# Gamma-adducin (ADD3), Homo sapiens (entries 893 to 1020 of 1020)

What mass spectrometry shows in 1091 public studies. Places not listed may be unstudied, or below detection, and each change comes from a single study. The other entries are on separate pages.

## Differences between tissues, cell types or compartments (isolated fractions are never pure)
Homo sapiens cardiac progenitor cells extracellular vesicles | P1 subpopulation vs unfractionated bulk sEVs | 2.6-fold higher (n=4)
Homo sapiens CD4+ T cells | nucleus vs cytosol, resting cells | 5.4-fold higher (n=3)
Homo sapiens cultured cells | nucleus vs cytoplasm in mock-infected cells | 36-fold higher (n=4)
Homo sapiens | cultured fibroblasts vs cultured keratinocytes | 2.4-fold higher (n=5)
conditioned medium of human DiFi colorectal cancer cells | exomeres vs extracellular vesicle pellet, 2D culture | quantified only in Exomere 2D (n=3)
Homo sapiens | embryonic stem cells vs foreskin fibroblasts | 7.1-fold lower (n=3)
laser-capture microdissected formalin-fixed lung tissue from humans | epithelium overlying fibroblastic foci vs IPF alveoli | 2.3-fold lower (n=11)
Homo sapiens | fibroblasts vs iPSCs | 1.8-fold higher (n=3)
Homo sapiens | foreskin fibroblasts vs H9 embryonic stem cells | 1.3-fold higher (n=3)
Homo sapiens | foreskin fibroblasts vs HS980 embryonic stem cells | 1.4-fold higher (n=3)
Homo sapiens | immortalized HCMEC/D3 cells vs primary HBMVEC | 3.9-fold lower (n=3)
Homo sapiens | HCT116 vs HCT15 cells, both with BSA vehicle | 2.1-fold lower (n=6)
Homo sapiens HEK293F cells | nuclear fraction vs cytoplasmic fraction | 3.4-fold higher (n=4)
human HEK293T cells expressing cleavable epitope-tagged REEP5 | microsomes vs cell lysate | 1.5-fold lower (n=3)
Homo sapiens | hepatic stellate cells vs hepatocytes | 12-fold higher (n=3)
Homo sapiens | HepG2 cells vs PH5CH hepatocytes | 1.5-fold higher (n=3)
Homo sapiens | HLE cells vs PH5CH hepatocytes | 2.1-fold lower (n=3)
Homo sapiens | HT-29 cells vs iPSCs | 1.7-fold higher (n=3)
Homo sapiens | Huh-7 Lunet hepatoma cells vs HEK293 cells | 2-fold higher (n=4)
Homo sapiens | KURAMOCHI vs OVSAHO cells | 2.3-fold higher (n=6)
Homo sapiens | KURAMOCHI vs NIHOVCAR3 cells | 2.2-fold higher (n=6)
Homo sapiens | liver sinusoidal endothelial cells vs hepatocytes | 8.3-fold higher (n=3)
Homo sapiens | monocytes vs CD8+ T cells | 2-fold lower (n=4)
Homo sapiens | hSYN1::dTomato+ neurons vs SOX2::EGFP+ progenitors at day 40 | 1.6-fold lower (n=3)
Homo sapiens | hSYN1::dTomato+ neurons vs SOX2::EGFP+ progenitors at day 90 | 1.4-fold lower (n=3)
Homo sapiens | islets vs exocrine tissue, non-pregnant | 2-fold lower (n=6)
Homo sapiens | RKO cells vs iPSCs | 2.3-fold lower (n=3)
Homo sapiens | fibroblast-like synoviocytes vs mesenchymal stromal cells | 2-fold higher (n=5)
Homo sapiens trophectoderm stem cells | extracellular vesicles vs whole cell lysate | 6.1-fold higher (n=6)
Homo sapiens | visceral vs subcutaneous adipose tissue | 2.7-fold higher (n=32)
Homo sapiens | whole adipose tissue vs stromal vascular fraction | 1.7-fold lower (n=7)

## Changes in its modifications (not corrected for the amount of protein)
S402 phosphorylation (Q9UEY8): human cardiac myocytes (HCM) in culture | 10% serum (10 min) vs untreated | 2.1-fold higher (n=4)
S402 phosphorylation (Q9UEY8): human DLD-1 cells | 10% serum (10 min) vs untreated | 1.7-fold higher (n=4)
S402 phosphorylation (Q9UEY8): human retinal pigment epithelial cells | okadaic acid vs untreated | 2-fold higher (n=3)
S42 phosphorylation (Q9UEY8): human MCF7 breast cancer cells | tamoxifen-resistant (TAMR) vs parental, both serum-starved and unstimulated | 4.2-fold lower (n=3)
S42 phosphorylation (Q9UEY8): human ML-1 cells | 10% serum (10 min) vs untreated | 1.8-fold lower (n=4)
S42 phosphorylation (Q9UEY8): human retinal pigment epithelial cells | okadaic acid vs untreated | 1.8-fold higher (n=3)
S42 phosphorylation (Q9UEY8): human RPE-1 retinal pigment epithelial cells | DYRK1A(WT)-SFB overexpression vs parental | 3.6-fold higher (n=4)
S42 phosphorylation (Q9UEY8): human RPE-1 retinal pigment epithelial cells | kinase-dead DYRK1A(K188R)-SFB vs wild-type DYRK1A-SFB overexpression | 2.6-fold lower (n=4)
S42 phosphorylation (Q9UEY8): human skin-derived mast cells cultured from skin | SCF (30 min) vs untreated | 2-fold higher (n=3)
S42 phosphorylation (Q9UEY8): human skin-derived mast cells cultured from foreskin tissue | SCF (30 min) vs untreated | 2-fold higher (n=3)
S42 phosphorylation (Q9UEY8): human SW-480 colorectal adenocarcinoma cells | LB-100 (4 µM, 12 h) vs untreated | 1.9-fold higher (n=4)
S423 phosphorylation (Q9UEY8): washed blood platelets from healthy adult volunteers | CRP-XL (10 µg/ml, 5 min) vs resting | 7.1-fold higher (n=5)
S423 phosphorylation (Q9UEY8): human cardiac myocytes (HCM) in culture | 10% serum (10 min) vs untreated | 2.2-fold higher (n=4)
S423 phosphorylation (Q9UEY8): human DLD-1 cells | 10% serum (10 min) vs untreated | 1.6-fold higher (n=4)
S423 phosphorylation (Q9UEY8): human retinal pigment epithelial cells | okadaic acid vs untreated | 2.3-fold higher (n=3)
S442 phosphorylation (Q9UEY8): human BL-2 Burkitt lymphoma cells | 30 min anti-IgM stimulation vs unstimulated, both with DMSO solvent | 1.7-fold lower (n=2)
S455 phosphorylation (Q9UEY8): human skin-derived mast cells cultured from skin | SCF (30 min) vs untreated | quantified only in SCF 30 min (n=3)
S455 phosphorylation (Q9UEY8): human skin-derived mast cells cultured from foreskin tissue | SCF (30 min) vs untreated | quantified only in SCF 30 min (n=3)
S461 phosphorylation (Q9UEY8): human BL-2 Burkitt lymphoma cells | 30 min anti-IgM stimulation vs unstimulated, both with DMSO solvent | 1.7-fold higher (n=2)
S461 phosphorylation (Q9UEY8): human pluripotent stem cells differentiating into cerebral organoids | 4 days vs 0 min of differentiation | 1.5-fold higher (n=4)
S461 phosphorylation (Q9UEY8): human pluripotent stem cells differentiating into cerebral organoids | 8 days vs 0 min of differentiation | 1.4-fold higher (n=4)
S461 phosphorylation (Q9UEY8): human SW837 colorectal cancer cells | MRTX1257 (24 h) vs DMSO | 1.4-fold higher (n=4)
S478 phosphorylation (Q9UEY8): human PANC-1 pancreatic carcinoma cells | vvDD-IL2 vaccinia virus infection vs mock | 1.8-fold lower (n=4)
S621 phosphorylation (Q9UEY8): human DLD-1 cells | 10% serum (10 min) vs untreated | 12-fold higher (n=4)
S64 phosphorylation (Q9UEY8): human ML-1 cells | 10% serum (10 min) vs untreated | 1.8-fold lower (n=4)
S64 phosphorylation (Q9UEY8): human SW-480 colorectal adenocarcinoma cells | LB-100 (4 µM, 12 h) vs untreated | 2.7-fold higher (n=4)
S647 phosphorylation (Q9UEY8): washed blood platelets from healthy adult volunteers | CRP-XL (10 µg/ml, 5 min) vs resting | 1.9-fold higher (n=5)
S647 phosphorylation (Q9UEY8): human HaCaT cells | 10% serum (10 min) vs untreated | 2.7-fold lower (n=4)
S650 phosphorylation (Q9UEY8): washed blood platelets from healthy adult volunteers | CRP-XL (10 µg/ml, 5 min) vs resting | 1.9-fold higher (n=5)
S650 phosphorylation (Q9UEY8): human pluripotent stem cells differentiating into cerebral organoids | 4 days vs 0 min of differentiation | 2.3-fold higher (n=4)
S650 phosphorylation (Q9UEY8): human pluripotent stem cells differentiating into cerebral organoids | 8 days vs 0 min of differentiation | 1.8-fold higher (n=4)
S673 phosphorylation (Q9UEY8): human 5637 bladder cancer cells | hypoxia and glucose deprivation vs normoxia and glucose-replete | 2.5-fold lower (n=3)
S673 phosphorylation (Q9UEY8): human HEK293 cells | 14H SGK inhibitor vs DMSO, both with IGF1 | 1.3-fold lower (n=3)
S673 phosphorylation (Q9UEY8): human liver cancer cells | PIM3 overexpression vs control | 2.3-fold lower (n=3)
S673 phosphorylation (Q9UEY8): human OE19 oesophageal adenocarcinoma cells | lapatinib (24 h) vs DMSO | 4.5-fold lower (n=3)
S673 phosphorylation (Q9UEY8): human retinal pigment epithelial cells | okadaic acid vs untreated | 1.5-fold lower (n=3)
S673 phosphorylation (Q9UEY8): human RPE-1 retinal pigment epithelial cells | kinase-dead DYRK1A(K188R)-SFB vs wild-type DYRK1A-SFB overexpression | 2.7-fold higher (n=4)
S673 phosphorylation (Q9UEY8): differentiated human SGBS adipocytes at day 12 | 2 µM rosiglitazone vs solvent control | 1.8-fold higher (n=4)
S673 phosphorylation (Q9UEY8): orthotopic xenograft tumours of human HPAF-II pancreatic cancer cells in NSG mice | ETC-159 (56 h) vs vehicle | 2.4-fold lower (n=5)
S677 phosphorylation (Q9UEY8): washed blood platelets from healthy adult volunteers | CRP-XL (10 µg/ml, 5 min) vs resting | 1.3-fold lower (n=5)
S677 phosphorylation (Q9UEY8): human NCI-H358 lung cancer cells | MRTX1257 (72 h) vs DMSO | 1.4-fold higher (n=4)
S677 phosphorylation (Q9UEY8): human HaCaT cells | 10% serum (10 min) vs untreated | 230-fold lower (n=4)
S677 phosphorylation (Q9UEY8): human HCT116 cells | Salmonella infection (30 min) vs uninfected | 2.3-fold lower (n=3)
S677 phosphorylation (Q9UEY8): human HCT116 cells | Salmonella infection (2 h) vs uninfected | 2.2-fold lower (n=3)
S677 phosphorylation (Q9UEY8): human Jurkat T cells | activation for 6 h vs unstimulated | 2.4-fold lower (n=3)
S677 phosphorylation (Q9UEY8): human Jurkat T cells | activation for 18 h vs unstimulated | 1.9-fold lower (n=3)
S677 phosphorylation (Q9UEY8): human liver cancer cells | PIM3 overexpression vs control | 2.5-fold lower (n=3)
S677 phosphorylation (Q9UEY8): human PANC-1 pancreatic carcinoma cells | vvDD-IL2 vaccinia virus infection vs mock | 1.3-fold lower (n=4)
S677 phosphorylation (Q9UEY8): differentiated human SGBS adipocytes at day 12 | 2 µM rosiglitazone vs solvent control | 2-fold lower (n=4)
S677 phosphorylation (Q9UEY8): differentiated human SGBS adipocytes at day 12 vs human SGBS preadipocytes | differentiated adipocytes (solvent) vs preadipocytes | 2.7-fold higher (n=4)
S677 phosphorylation (Q9UEY8): human SW-480 colorectal adenocarcinoma cells | LB-100 (4 µM, 12 h) vs untreated | 2.5-fold lower (n=4)
S677 phosphorylation (Q9UEY8): orthotopic xenograft tumours of human HPAF-II pancreatic cancer cells in NSG mice | ETC-159 (56 h) vs vehicle | 2.9-fold lower (n=5)
S679 phosphorylation (Q9UEY8): human cardiac myocytes (HCM) in culture | 10% serum (10 min) vs untreated | 290-fold lower (n=4)
S679 phosphorylation (Q9UEY8): human HEK293 cells | 14H SGK inhibitor vs DMSO, both with IGF1 | 1.4-fold lower (n=3)
S681 phosphorylation (Q9UEY8): human 59M ovarian cancer cells | CT45 siRNA vs control siRNA, carboplatin | 2.2-fold higher (n=4)
S681 phosphorylation (Q9UEY8): human NCI-H358 lung cancer cells | MRTX1257 (24 h) vs DMSO | 2.1-fold higher (n=4)
S681 phosphorylation (Q9UEY8): human Jurkat T cells | activation for 18 h vs unstimulated | 1.5-fold lower (n=3)
S681 phosphorylation (Q9UEY8): human MCF7 breast cancer cells | long-term oestrogen deprivation (LTED) vs estradiol-supplemented wild type | 6.1-fold lower (n=3)
S681 phosphorylation (Q9UEY8): human OVCAR5 ovarian cancer cells | cisplatin for 24 h vs untreated, V5 control cells | 1.9-fold higher (n=4)
S681 phosphorylation (Q9UEY8): human OVCAR5 ovarian cancer cells | cisplatin for 24 h vs untreated, V5-CT45 cells | 2.3-fold higher (n=4)
S681 phosphorylation (Q9UEY8): human OVCAR-8 ovarian cancer cells | brigatinib (2.5 µM, 24 h) vs untreated | 1.4-fold higher (n=3)
S681 phosphorylation (Q9UEY8): human retinal pigment epithelial cells | okadaic acid vs untreated | 1.3-fold lower (n=3)
S681 phosphorylation (Q9UEY8): human RPE1 epithelial cells | DYRK1B-SFB overexpression (doxycycline, 36 h) vs DYRK1B control line | 1.4-fold higher (n=2)
S681 phosphorylation (Q9UEY8): differentiated human SGBS adipocytes at day 12 | 2 µM rosiglitazone vs solvent control | 1.7-fold lower (n=4)
S681 phosphorylation (Q9UEY8): differentiated human SGBS adipocytes at day 12 vs human SGBS preadipocytes | differentiated adipocytes (solvent) vs preadipocytes | 3.3-fold higher (n=4)
S681 phosphorylation (Q9UEY8): human skin-derived mast cells cultured from skin | SCF (8 min) vs untreated | 2.1-fold lower (n=3)
S681 phosphorylation (Q9UEY8): human skin-derived mast cells cultured from skin | SCF (30 min) vs untreated | 2.6-fold lower (n=3)
S681 phosphorylation (Q9UEY8): human skin-derived mast cells cultured from foreskin tissue | SCF (8 min) vs untreated | 2.1-fold lower (n=3)
S681 phosphorylation (Q9UEY8): human skin-derived mast cells cultured from foreskin tissue | SCF (30 min) vs untreated | 2.6-fold lower (n=3)
S681 phosphorylation (Q9UEY8): human SW-480 colorectal adenocarcinoma cells | LB-100 (4 µM, 12 h) vs untreated | 1.7-fold lower (n=4)
S681 phosphorylation (Q9UEY8): human SW837 colorectal cancer cells | MRTX1257 (24 h) vs DMSO | 1.6-fold higher (n=4)
S681 phosphorylation (Q9UEY8): human SW837 colorectal cancer cells | MRTX1257 (72 h) vs DMSO | 1.6-fold higher (n=4)
S681 phosphorylation (Q9UEY8): orthotopic xenograft tumours of human HPAF-II pancreatic cancer cells in NSG mice | ETC-159 (56 h) vs vehicle | 2.9-fold lower (n=5)
S683 phosphorylation (Q9UEY8): differentiated human SGBS adipocytes at day 12 | 2 µM rosiglitazone vs solvent control | 1.9-fold lower (n=4)
S683 phosphorylation (Q9UEY8): differentiated human SGBS adipocytes at day 12 vs human SGBS preadipocytes | differentiated adipocytes (solvent) vs preadipocytes | 3-fold higher (n=4)
S693 phosphorylation (Q9UEY8): human pluripotent stem cells differentiating into cerebral organoids | 4 days vs 0 min of differentiation | 3.3-fold higher (n=4)
S693 phosphorylation (Q9UEY8): human pluripotent stem cells differentiating into cerebral organoids | 8 days vs 0 min of differentiation | 3.6-fold higher (n=4)
T12 phosphorylation (Q9UEY8): human BL-2 Burkitt lymphoma cells | 30 min anti-IgM stimulation vs unstimulated, both with DMSO solvent | 2.3-fold higher (n=2)
T12 phosphorylation (Q9UEY8): human cardiac myocytes (HCM) in culture | 10% serum (10 min) vs untreated | 2.7-fold higher (n=4)
T12 phosphorylation (Q9UEY8): human DLD-1 cells | 10% serum (10 min) vs untreated | 2.4-fold higher (n=4)
T12 phosphorylation (Q9UEY8): human skin-derived mast cells cultured from skin | SCF (8 min) vs untreated | 4.4-fold higher (n=3)
T12 phosphorylation (Q9UEY8): human skin-derived mast cells cultured from skin | SCF (30 min) vs untreated | 9.9-fold higher (n=3)
T12 phosphorylation (Q9UEY8): human skin-derived mast cells cultured from foreskin tissue | SCF (8 min) vs untreated | 4.4-fold higher (n=3)
T12 phosphorylation (Q9UEY8): human skin-derived mast cells cultured from foreskin tissue | SCF (30 min) vs untreated | 9.9-fold higher (n=3)
T481 phosphorylation (Q9UEY8): human BL-2 Burkitt lymphoma cells | 30 min anti-IgM stimulation vs unstimulated, both with DMSO solvent | 3.5-fold lower (n=2)
T481 phosphorylation (Q9UEY8): human DLD-1 cells | 10% serum (10 min) vs untreated | 120-fold lower (n=4)
T59 phosphorylation (Q9UEY8): human cardiac myocytes (HCM) in culture | 10% serum (10 min) vs untreated | 1.9-fold higher (n=4)
T59 phosphorylation (Q9UEY8): human DLD-1 cells | 10% serum (10 min) vs untreated | 2-fold higher (n=4)
T59 phosphorylation (Q9UEY8): human ML-1 cells | 10% serum (10 min) vs untreated | 2.3-fold higher (n=4)
T653 phosphorylation (Q9UEY8): human cardiac myocytes (HCM) in culture | 10% serum (10 min) vs untreated | 13-fold lower (n=4)
T653 phosphorylation (Q9UEY8): human HEK293 cells | 14H SGK inhibitor vs DMSO, both with IGF1 | 2.9-fold higher (n=3)
T654 phosphorylation (Q9UEY8): human BT-474 cells | 10% serum (10 min) vs untreated | 8.1-fold lower (n=4)
T654 phosphorylation (Q9UEY8): human cardiac myocytes (HCM) in culture | 10% serum (10 min) vs untreated | 2.2-fold lower (n=4)
T654 phosphorylation (Q9UEY8): human DLD-1 cells | 10% serum (10 min) vs untreated | 2.1-fold lower (n=4)
T654 phosphorylation (Q9UEY8): human HEK293 cells | 14H SGK inhibitor vs DMSO, both with IGF1 | 2.8-fold higher (n=3)
T654 phosphorylation (Q9UEY8): human HepG2 cells | 10% serum (10 min) vs untreated | 13-fold lower (n=4)
T654 phosphorylation (Q9UEY8): human ML-1 cells | 10% serum (10 min) vs untreated | 2.8-fold lower (n=4)